TGGT1_209950, Putative thioredoxin in Toxoplasma gondii

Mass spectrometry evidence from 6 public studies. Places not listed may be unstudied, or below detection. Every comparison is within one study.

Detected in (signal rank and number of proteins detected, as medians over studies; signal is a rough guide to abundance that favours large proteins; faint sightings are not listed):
- tachyzoites: rank 54 of 4400 (3 studies, 34 to 70)
- cultured cells: rank 54 of 2600 (1 study)

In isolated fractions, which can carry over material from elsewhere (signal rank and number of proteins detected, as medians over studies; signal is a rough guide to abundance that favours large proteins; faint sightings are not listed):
- tachyzoites, vesicle-depleted supernatant: rank 110 of 510 (1 study)

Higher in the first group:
- Toxoplasma gondii infection vs uninfected — cultured human cells — quantified only in infected (n=6)